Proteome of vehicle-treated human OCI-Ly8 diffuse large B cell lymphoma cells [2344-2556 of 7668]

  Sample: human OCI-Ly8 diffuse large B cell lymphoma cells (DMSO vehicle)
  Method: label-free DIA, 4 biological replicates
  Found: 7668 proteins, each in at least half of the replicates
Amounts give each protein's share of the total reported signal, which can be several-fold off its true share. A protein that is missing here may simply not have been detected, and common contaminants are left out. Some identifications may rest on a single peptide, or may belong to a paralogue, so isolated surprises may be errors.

| rank | gene | share (ppm) | detected in |
| --- | --- | --- | --- |
| 2344 | ERGIC1 | 42 | 4/4 |
| 2345 | RDX | 42 | 4/4 |
| 2346 | NDUFC2 | 42 | 4/4 |
| 2347 | MDN1 | 42 | 4/4 |
| 2348 | DHX16 | 42 | 4/4 |
| 2349 | BCKDHA | 42 | 4/4 |
| 2350 | SH3GL1 | 42 | 4/4 |
| 2351 | ATG5 | 42 | 4/4 |
| 2352 | TESC | 42 | 4/4 |
| 2353 | CHEK1 | 42 | 4/4 |
| 2354 | CTCF/CTCFL | 42 | 4/4 |
| 2355 | MIPEP | 42 | 4/4 |
| 2356 | ATP6V1G1 | 42 | 4/4 |
| 2357 | IDH3G | 42 | 4/4 |
| 2358 | PMVK | 42 | 4/4 |
| 2359 | COA7 | 42 | 4/4 |
| 2360 | POLR2A | 42 | 4/4 |
| 2361 | PGRMC1 | 42 | 4/4 |
| 2362 | UTP4 | 42 | 4/4 |
| 2363 | DNAJC3 | 42 | 4/4 |
| 2364 | ATP2A3 | 42 | 4/4 |
| 2365 | POLR2K | 42 | 4/4 |
| 2366 | PAPOLG | 42 | 4/4 |
| 2367 | NADSYN1 | 42 | 4/4 |
| 2368 | PREB | 42 | 4/4 |
| 2369 | ZMAT2 | 42 | 4/4 |
| 2370 | USP22 | 42 | 4/4 |
| 2371 | CPOX | 42 | 4/4 |
| 2372 | GPD1L | 42 | 4/4 |
| 2373 | KIF4A/KIF4B | 42 | 4/4 |
| 2374 | HSPBP1 | 42 | 4/4 |
| 2375 | DAPP1 | 42 | 4/4 |
| 2376 | YME1L1 | 42 | 4/4 |
| 2377 | NDUFV1 | 41 | 4/4 |
| 2378 | DNTTIP2 | 41 | 4/4 |
| 2379 | OSGEP | 41 | 4/4 |
| 2380 | TACC3 | 41 | 4/4 |
| 2381 | NUDCD3 | 41 | 4/4 |
| 2382 | HMGN2 | 41 | 4/4 |
| 2383 | AP1G2 | 41 | 4/4 |
| 2384 | MRPL49 | 41 | 4/4 |
| 2385 | RNASET2 | 41 | 4/4 |
| 2386 | BCAS2 | 41 | 4/4 |
| 2387 | CLP1 | 41 | 4/4 |
| 2388 | POGZ | 41 | 4/4 |
| 2389 | NUCB1 | 41 | 4/4 |
| 2390 | HDHD5 | 41 | 4/4 |
| 2391 | SEC11C | 41 | 4/4 |
| 2392 | CAMK2D | 41 | 4/4 |
| 2393 | FLOT2 | 41 | 4/4 |
| 2394 | SNX27 | 41 | 4/4 |
| 2395 | SAMHD1 | 41 | 4/4 |
| 2396 | AHCTF1 | 41 | 4/4 |
| 2397 | IMPA1 | 41 | 4/4 |
| 2398 | SDE2 | 41 | 4/4 |
| 2399 | CIAO1 | 41 | 4/4 |
| 2400 | SPTBN2 | 41 | 4/4 |
| 2401 | MRPS2 | 41 | 4/4 |
| 2402 | RPE/RPEL1 | 41 | 4/4 |
| 2403 | PDS5B | 41 | 4/4 |
| 2404 | PCLAF | 41 | 4/4 |
| 2405 | ARF6 | 41 | 4/4 |
| 2406 | HGS | 41 | 4/4 |
| 2407 | UGGT1 | 41 | 4/4 |
| 2408 | PARN | 41 | 4/4 |
| 2409 | GPD2 | 41 | 4/4 |
| 2410 | CTSS | 41 | 4/4 |
| 2411 | PRP4K | 41 | 4/4 |
| 2412 | FADD | 41 | 4/4 |
| 2413 | CLASP1/CLASP2 | 41 | 4/4 |
| 2414 | SMN1 | 41 | 4/4 |
| 2415 | ZC3H7A | 41 | 4/4 |
| 2416 | WNK1/WNK2 | 41 | 4/4 |
| 2417 | BLNK | 40 | 4/4 |
| 2418 | WDR77 | 40 | 4/4 |
| 2419 | SON | 40 | 4/4 |
| 2420 | GMDS | 40 | 4/4 |
| 2421 | MAP4K1 | 40 | 4/4 |
| 2422 | LIMD2 | 40 | 4/4 |
| 2423 | TUBA8/TUBA1C/TUBA1A/… | 40 | 4/4 |
| 2424 | NFYC | 40 | 4/4 |
| 2425 | TRAPPC2L | 40 | 4/4 |
| 2426 | NIFK | 40 | 4/4 |
| 2427 | GATAD2B | 40 | 4/4 |
| 2428 | AP2A2 | 40 | 4/4 |
| 2429 | BMS1 | 40 | 4/4 |
| 2430 | CD2AP | 40 | 4/4 |
| 2431 | DAXX | 40 | 4/4 |
| 2432 | BIRC6 | 40 | 4/4 |
| 2433 | ERLIN2/ERLIN1 | 40 | 4/4 |
| 2434 | PPP2R2A | 40 | 4/4 |
| 2435 | TMEM165 | 40 | 4/4 |
| 2436 | MRPL58 | 40 | 4/4 |
| 2437 | NUDT3 | 40 | 4/4 |
| 2438 | RBM5 | 40 | 4/4 |
| 2439 | RHOF | 40 | 4/4 |
| 2440 | BICD2 | 40 | 4/4 |
| 2441 | TRAM1 | 40 | 4/4 |
| 2442 | PREPL | 39 | 4/4 |
| 2443 | BABAM1 | 39 | 4/4 |
| 2444 | CD22 | 39 | 4/4 |
| 2445 | ABCF3 | 39 | 4/4 |
| 2446 | ASCC3 | 39 | 4/4 |
| 2447 | STRN | 39 | 4/4 |
| 2448 | UBR4 | 39 | 4/4 |
| 2449 | SYNGR2 | 39 | 4/4 |
| 2450 | INTS8 | 39 | 4/4 |
| 2451 | PLXNB2 | 39 | 4/4 |
| 2452 | PIK3CB | 39 | 4/4 |
| 2453 | KRI1 | 39 | 4/4 |
| 2454 | CSTF2T/CSTF2 | 39 | 4/4 |
| 2455 | FAM76B | 39 | 4/4 |
| 2456 | DTX1 | 39 | 4/4 |
| 2457 | PSME3IP1 | 39 | 4/4 |
| 2458 | SELENOO | 39 | 4/4 |
| 2459 | SCRIB | 39 | 4/4 |
| 2460 | MRPL21 | 39 | 4/4 |
| 2461 | BMP2K | 39 | 4/4 |
| 2462 | DDX52 | 39 | 4/4 |
| 2463 | TMEM268 | 39 | 4/4 |
| 2464 | TPP1 | 39 | 4/4 |
| 2465 | MPC2 | 39 | 4/4 |
| 2466 | MOGS | 39 | 4/4 |
| 2467 | MPC1 | 39 | 4/4 |
| 2468 | NAA25 | 39 | 4/4 |
| 2469 | TAP1 | 39 | 4/4 |
| 2470 | WDR3 | 39 | 4/4 |
| 2471 | ZNF107/ZNF92/ZNF724/… | 39 | 4/4 |
| 2472 | ETNK1 | 39 | 4/4 |
| 2473 | CIRBP | 39 | 4/4 |
| 2474 | GLG1 | 39 | 4/4 |
| 2475 | GOPC | 39 | 4/4 |
| 2476 | ANAPC7 | 39 | 4/4 |
| 2477 | RASAL3 | 39 | 4/4 |
| 2478 | EP400 | 39 | 4/4 |
| 2479 | PTRH2 | 39 | 4/4 |
| 2480 | DDX28 | 39 | 4/4 |
| 2481 | TELO2 | 39 | 4/4 |
| 2482 | INTS6 | 39 | 4/4 |
| 2483 | RNF2 | 39 | 4/4 |
| 2484 | CARMIL1 | 39 | 4/4 |
| 2485 | PDLIM5 | 38 | 4/4 |
| 2486 | ADPGK | 38 | 4/4 |
| 2487 | RDH11 | 38 | 4/4 |
| 2488 | HLA-DMB | 38 | 4/4 |
| 2489 | UBLCP1 | 38 | 4/4 |
| 2490 | CEP72 | 38 | 3/4 |
| 2491 | STAU2 | 38 | 4/4 |
| 2492 | PTBP3 | 38 | 4/4 |
| 2493 | MAPK14/MAPK12/MAPK8/… | 38 | 4/4 |
| 2494 | LPGAT1 | 38 | 4/4 |
| 2495 | NAXE | 38 | 4/4 |
| 2496 | RIPOR2 | 38 | 4/4 |
| 2497 | AQR/RRP12 | 38 | 4/4 |
| 2498 | SP110 | 38 | 4/4 |
| 2499 | ALDH1B1 | 38 | 4/4 |
| 2500 | STAG2 | 38 | 4/4 |
| 2501 | RPP40 | 38 | 4/4 |
| 2502 | MIDEAS | 38 | 4/4 |
| 2503 | TMEM126A | 38 | 4/4 |
| 2504 | CKAP2 | 38 | 4/4 |
| 2505 | IRGQ | 38 | 4/4 |
| 2506 | AAR2 | 38 | 4/4 |
| 2507 | TIMM17A | 38 | 4/4 |
| 2508 | ANXA4 | 38 | 4/4 |
| 2509 | MED18 | 38 | 4/4 |
| 2510 | TM9SF4 | 38 | 4/4 |
| 2511 | MARK2/MARK3 | 38 | 4/4 |
| 2512 | FMR1 | 38 | 4/4 |
| 2513 | CIAO2A | 38 | 4/4 |
| 2514 | COMMD7 | 38 | 4/4 |
| 2515 | ST6GAL1 | 38 | 4/4 |
| 2516 | PAF1 | 38 | 4/4 |
| 2517 | LYPLAL1 | 38 | 4/4 |
| 2518 | PURA | 38 | 4/4 |
| 2519 | UBA5 | 38 | 4/4 |
| 2520 | LNPEP | 38 | 4/4 |
| 2521 | NELFB | 38 | 4/4 |
| 2522 | GGH | 38 | 4/4 |
| 2523 | ROMO1 | 38 | 4/4 |
| 2524 | TKFC | 37 | 4/4 |
| 2525 | THOC1 | 37 | 4/4 |
| 2526 | SNF8 | 37 | 4/4 |
| 2527 | DRAP1 | 37 | 4/4 |
| 2528 | OGFOD1 | 37 | 4/4 |
| 2529 | CMIP | 37 | 4/4 |
| 2530 | OARD1 | 37 | 4/4 |
| 2531 | NGDN | 37 | 4/4 |
| 2532 | CWC22 | 37 | 4/4 |
| 2533 | CARD19 | 37 | 4/4 |
| 2534 | ING5 | 37 | 4/4 |
| 2535 | RDH13 | 37 | 4/4 |
| 2536 | ZC3H13 | 37 | 4/4 |
| 2537 | NUDT16L1 | 37 | 4/4 |
| 2538 | CCNB2 | 37 | 4/4 |
| 2539 | MED26 | 37 | 4/4 |
| 2540 | ZNF622 | 37 | 4/4 |
| 2541 | RPRD2 | 37 | 4/4 |
| 2542 | VPS13C | 37 | 4/4 |
| 2543 | ASAP1 | 37 | 4/4 |
| 2544 | ATP6V0D1 | 37 | 4/4 |
| 2545 | IARS2 | 37 | 4/4 |
| 2546 | UVRAG | 37 | 4/4 |
| 2547 | YTHDF3/YTHDF1 | 37 | 4/4 |
| 2548 | BCAT2 | 37 | 4/4 |
| 2549 | CHMP2B | 37 | 4/4 |
| 2550 | PIGT | 37 | 4/4 |
| 2551 | MRPL18 | 37 | 4/4 |
| 2552 | CSTF3 | 37 | 4/4 |
| 2553 | ZDHHC20 | 37 | 4/4 |
| 2554 | ECPAS | 37 | 4/4 |
| 2555 | SLC35A1 | 37 | 4/4 |
| 2556 | EDC3 | 37 | 4/4 |